Methionine aminopeptidase (map), Pseudomonas putida [Q88MI1]

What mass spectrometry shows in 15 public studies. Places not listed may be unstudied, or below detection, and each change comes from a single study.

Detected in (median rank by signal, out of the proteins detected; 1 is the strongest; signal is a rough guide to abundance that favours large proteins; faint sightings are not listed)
- cultured cells: rank 600 of 2000 (14 studies, middle half 540 to 730)

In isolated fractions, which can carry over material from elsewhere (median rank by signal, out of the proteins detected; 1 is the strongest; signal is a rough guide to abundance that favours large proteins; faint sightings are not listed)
- cultured cells, membranes: rank 570 of 2400 (1 study)

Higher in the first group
- CRISPRi PP_0368+PP_0751+PP_0812 vs control strain [Pseudomonas putida KT2440 CRISPRi strains engineered for isoprenol production]: 1.8× (n=3)
- CRISPRi PP_0368+PP_0751+PP_0813 vs control strain [Pseudomonas putida KT2440 CRISPRi strains engineered for isoprenol production]: 1.9× (n=3)
- CRISPRi PP_0368+PP_0751+PP_4189 vs control strain [Pseudomonas putida KT2440 CRISPRi strains engineered for isoprenol production]: 1.7× (n=3)
- CRISPRi PP_0368+PP_0812+PP_0814 vs control strain [Pseudomonas putida KT2440 CRISPRi strains engineered for isoprenol production]: 1.7× (n=3)
- CRISPRi PP_0812+PP_0813+PP_0814 vs control strain [Pseudomonas putida KT2440 CRISPRi strains engineered for isoprenol production]: 1.9× (n=3)

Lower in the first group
- acetate vs glucose as carbon source [Pseudomonas putida KT2440 wild-type strain cultures]: 4.7× (n=3)